## ZMO1345 – Aminopeptidase N, Zymomonas mobilis

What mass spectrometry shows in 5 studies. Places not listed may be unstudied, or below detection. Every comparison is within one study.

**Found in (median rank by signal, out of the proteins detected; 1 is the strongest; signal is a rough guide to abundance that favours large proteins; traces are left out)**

  cultured cells — no. 210 of 1500 (5 studies, 180 to 300)

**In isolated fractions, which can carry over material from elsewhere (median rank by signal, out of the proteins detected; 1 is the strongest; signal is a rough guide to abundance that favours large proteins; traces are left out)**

  cultured cells, culture medium — no. 260 of 1200 (1 study)

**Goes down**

  cellobiose-adapted growth vs glucose growth [cell pellets of Zymomonas mobilis ZM4 expressing Caulobacter crescentus glycosyl hydrolase GH3]: 1.9x (n=3)
  cellobiose-adapted growth vs glucose growth [extracellular fraction (culture supernatant) of Zymomonas mobilis ZM4 expressing Caulobacter crescentus glycosyl hydrolase GH3]: 2.2x (n=3)
  sucrose-adapted growth vs glucose growth [extracellular fraction (culture supernatant) of Zymomonas mobilis ZM4 expressing Caulobacter crescentus glycosyl hydrolase GH3]: 1.9x (n=3)